Marcks Myristoylated alanine-rich C-kinase substrate, Rattus norvegicus

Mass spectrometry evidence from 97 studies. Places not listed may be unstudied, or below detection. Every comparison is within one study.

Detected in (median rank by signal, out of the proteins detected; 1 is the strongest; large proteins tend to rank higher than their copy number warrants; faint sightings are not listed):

- cortical neurons; #74 of 3300 (2 studies, 58 to 89)
- heart primordium; #120 of 7200 (1 study)
- trigeminal ganglion; #150 of 4800 (1 study)
- retina; #60 of 690 (1 study)
- cerebral cortex; #170 of 3900 (1 study)
- primitive heart tube; #260 of 7100 (1 study)
- bone marrow mesenchymal stromal cells; #310 of 7300 (1 study)
- lateral septum; #240 of 3800 (1 study)
- medial amygdala; #280 of 4500 (1 study)
- neocortex; #260 of 3300 (1 study)
- glomerulus; #380 of 6200 (1 study)
- hippocampus; #340 of 4400 (9 studies, middle half 220 to 420)
- nucleus accumbens; #390 of 5900 (2 studies, 85 to 700)
- cardiac fibroblasts; #270 of 2800 (1 study)
- lung; #380 of 5100 (3 studies, 320 to 710)
- spinal cord; #440 of 5500 (4 studies, 160 to 1200)
- cerebellum molecular layer; #490 of 5100 (1 study)
- INS-1 832/13 cells; #440 of 3200 (1 study)
- brain; #470 of 3100 (8 studies, middle half 160 to 650)
- cerebellar white matter; #640 of 4900 (1 study)
- periodontal ligament; #230 of 600 (1 study)
- visual cortex; #420 of 1900 (1 study)
- frontal cortex; #750 of 5800 (2 studies, 520 to 980)
- kidney tubules; #880 of 5900 (1 study)
- cochlea; #520 of 2000 (1 study)
- atrial cardiomyocytes; #820 of 4400 (1 study)
- ependymal cells; #460 of 1100 (1 study)
- right atrium; #1100 of 5700 (1 study)
- astrocytes; #970 of 3700 (1 study)
- neurointermediate lobe of pituitary; #1400 of 7400 (2 studies, 1200 to 1700)
- left atrium; #1200 of 5600 (1 study)
- cardiomyocyte-neuron co-culture; #840 of 2500 (1 study)
- medial prefrontal cortex; #1200 of 4500 (1 study)
- kidney; #1400 of 6200 (4 studies, 1100 to 1600)
- skeletal muscle; #1000 of 3400 (1 study)
- C6 cells; #640 of 1300 (1 study)
- spleen; #890 of 2600 (1 study)
- submandibular gland; #1200 of 4700 (1 study)
- right ventricle; #1300 of 5300 (1 study)
- heart; #1200 of 4400 (7 studies, 290 to 2000)
- cardiomyocytes; #1000 of 3000 (3 studies, 510 to 2400)
- left ventricle; #1400 of 5400 (1 study)
- INS-1E cells; #1600 of 6300 (2 studies)
- biotube graft; #830 of 1600 (1 study)
- spinal dorsal horn; #870 of 1700 (1 study)
- colon; #930 of 1800 (1 study)
- liver; #1300 of 3500 (7 studies, 1200 to 2400)
- muscle; #860 of 1400 (1 study)
- NR8383 macrophages; #850 of 1300 (1 study)
- heart ventricle; #1200 of 2100 (1 study)
- testis; #1400 of 3000 (4 studies, 680 to 1900)
- R28 cells; #1700 of 4200 (1 study)
- spermatocytes; #1800 of 4300 (1 study)
- spermatids; #2000 of 4200 (1 study)
- Sertoli cells; #2000 of 4400 (1 study)
- RCS cells; #1700 of 3400 (1 study)
- ovary; #1500 of 2400 (1 study)
- INS-1 cells; #2200 of 5000 (1 study)
- heart left ventricle; #1900 of 3300 (4 studies, 1300 to 2700)
- oligodendrocyte precursor cells; #2200 of 3400 (1 study)
- NR8383 cells; #3000 of 6000 (1 study)
- thymus; #2400 of 3800 (1 study)

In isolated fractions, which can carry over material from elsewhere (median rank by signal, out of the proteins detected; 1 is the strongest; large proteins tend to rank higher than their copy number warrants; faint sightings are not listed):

- precision-cut lung slices, culture medium; #32 of 220 (1 study)
- L6 myoblasts, membranes; #280 of 6200 (1 study)
- hippocampus, synaptoneurosomes; #360 of 3800 (1 study)
- cultured neurons, membranes; #300 of 2300 (1 study)
- cardiomyocytes, membranes and myofilaments; #250 of 1500 (1 study)
- prefrontal cortex, synaptosol; #210 of 850 (1 study)
- prefrontal cortex, non-synaptic mitochondria; #230 of 960 (1 study)
- frontal cortex, synaptosomes; #740 of 6700 (1 study)
- prefrontal cortex, cytosol; #350 of 1200 (2 studies)
- striatum, membranes; #510 of 2400 (1 study)
- INS-1E cells, cytoplasm; #1100 of 6800 (1 study)
- INS-1E cells, membranes; #1600 of 9300 (1 study)

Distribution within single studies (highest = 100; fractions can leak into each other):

- brain 100, lung 96, spleen 60, testis 16, down to liver 4
- lung 100, skeletal muscle 33, testis 32, kidney 21
- brain 100, testis 25, kidney 17, liver 11
- microvascular fragment spheroids 100, tumor cell spheroids 39, angiotumoroids 21
- fractions of INS-1E cells: cytoplasm 100, whole 54, membranes 53, nucleus 8

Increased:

- heart tissue of rats; myocardial infarction vs sham operation, 15 days after operation: 1.8x (n=3)
- hippocampus of 8.5-month-old male rats; NHE6 knockout vs wild type: 1.8x (n=7)
- neonatal rat ventricular myocytes in culture; Tbx18 transduction vs GFP transduction: 1.5x (n=5)
- rat alveolar macrophage NR8383 cells; iE-DAP (24 h) vs untreated: 1.5x (n=4)
- rat RCS chondrosarcoma cells; Torin1 vs untreated, wild type: 1.6x (n=4)
- rat RCS chondrosarcoma cells; Torin1 vs untreated, Fam134a knockout: 1.7x (n=4)
- rat RCS chondrosarcoma cells; Torin1 vs untreated, Tex264 knockout: 1.6x (n=4)

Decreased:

- angiotumoroids of primary rat breast tumor cells co-cultured with adipose-derived microvascular fragments in low-attachment culture vs spheroids of rat adipose-derived microvascular fragments grown in low-attachment culture; angiotumoroid (tumor cells plus microvascular fragments) vs microvascular fragment spheroid: 4.6x (n=4)
- membrane-enriched fraction of rat L6 myoblast cell line differentiated into myotubes; 3 days of differentiation vs undifferentiated myoblasts: 1.4x (n=3)
- membrane-enriched fraction of rat L6 myoblast cell line differentiated into myotubes; 7-day myotubes vs undifferentiated myoblasts: 2.2x (n=3)

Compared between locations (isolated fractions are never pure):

- Rattus norvegicus brain; synaptic vesicle fraction vs synaptosome fraction: 1.8x lower (n=3)
- Rattus norvegicus; brain vs liver: 8.9x higher (n=3)
- femoral bone tissue of rats; defect callus with scaffold vs contralateral bone, non-diabetic rats, 21 days: 1.8x higher (n=4)
- femoral bone tissue of rats; defect callus with scaffold vs contralateral bone, diabetic rats, 21 days: 3x higher (n=4)
- Rattus norvegicus INS-1E cells; nucleus vs total lysate: 5.4x lower (n=3)
- Rattus norvegicus; kidney vs lung: 8.1x lower (n=8, technical repeats)
- Rattus norvegicus; tubules vs glomeruli, after ex vivo perifusion: 2.5x lower (n=3)
- Rattus norvegicus; liver vs brain: 24x lower (n=8, technical repeats)
- Rattus norvegicus; lung vs kidney: 4.5x higher (n=4)
- Rattus norvegicus; leg muscle vs kidney: 1.8x higher (n=4)
- Rattus norvegicus; testis vs liver, both fresh frozen: 2.8x higher (n=4)
- Rattus norvegicus; testis vs kidney: 1.6x higher (n=4)

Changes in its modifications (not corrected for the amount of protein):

- S138 phosphorylation (P30009): differentiated rat L6 myotubes; TPA vs untreated: 5.9x higher (n=3)
- S141 phosphorylation (P30009): differentiated rat L6 myotubes; AICAR and A-769662 vs untreated: 11x higher (n=3)
- S141 phosphorylation (P30009): differentiated rat L6 myotubes; hyperosmotic stress vs untreated: 19x lower (n=3)
- S156 phosphorylation (P30009): differentiated rat L6 myotubes; DNP vs untreated: 2.7x lower (n=4)
- S156 phosphorylation (P30009): differentiated rat L6 myotubes; aripiprazole vs untreated: 1.8x lower (n=4)
- S156 phosphorylation (P30009): differentiated rat L6 myotubes; TPA vs untreated: 13x higher (n=3)
- S156 phosphorylation (P30009): differentiated rat L6 myotubes; hyperosmotic stress vs untreated: 3.8x higher (n=3)
- S160 phosphorylation (P30009): kidney of Wistar rats; cyclosporine A (3 days) vs saline vehicle: 1.7x higher (n=4)
- S160 phosphorylation (P30009): differentiated rat L6 myotubes; DNP vs untreated: 2.7x lower (n=4)
- S160 phosphorylation (P30009): differentiated rat L6 myotubes; aripiprazole vs untreated: 1.8x lower (n=4)
- S160 phosphorylation (P30009): differentiated rat L6 myotubes; TPA vs untreated: 14x higher (n=3)
- S160 phosphorylation (P30009): differentiated rat L6 myotubes; hyperosmotic stress vs untreated: 3.8x higher (n=3)
- S163 phosphorylation (P30009): rat cardiac cells in an in vitro model of myocardial hypertrophy and fibrosis; myocardial hypertrophy and fibrosis model vs control: 1.8x lower (n=3)
- S163 phosphorylation (P30009): differentiated rat L6 myotubes; TPA vs untreated: 7.8x higher (n=3)
- S163 phosphorylation (P30009): differentiated rat L6 myotubes; hyperosmotic stress vs untreated: 3.1x higher (n=3)
- S26 phosphorylation (P30009): differentiated rat L6 myotubes; DNP vs untreated: quantified only in DNP (n=4)
- S27 phosphorylation (P30009): kidney of Wistar rats; cyclosporine A (3 days) vs saline vehicle: 1.8x higher (n=4)
- S46 phosphorylation (P30009): differentiated rat L6 myotubes; hyperosmotic stress vs untreated: 1.6x higher (n=3)